== Staphylococcus aureus SAUSA300_1729 – NERD domain-containing protein ==

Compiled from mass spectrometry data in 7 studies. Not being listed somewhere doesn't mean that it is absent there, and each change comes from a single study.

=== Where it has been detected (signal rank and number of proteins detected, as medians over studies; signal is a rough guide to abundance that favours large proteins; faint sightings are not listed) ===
- cultured cells	no. 280 of 1400 (7 studies, 260 to 470)

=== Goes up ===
- cefazolin (16 µg/mL) vs untreated, in Staphylococcus aureus USA300 JE2 cultures in BHI broth: 2.3-fold (n=3)
- growth in milk vs growth on BHI, in Staphylococcus aureus JE2 (MRSA) cultures grown on agar: 2.1-fold (n=5)
- growth in milk vs growth on bovine serum, in Staphylococcus aureus JE2 (MRSA) cultures grown on agar: 1.7-fold (n=5)

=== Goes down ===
- 6 h vs 3 h of growth, in secreted proteins from Staphylococcus aureus USA300 LAC cultures grown in TSB: 2-fold (n=4)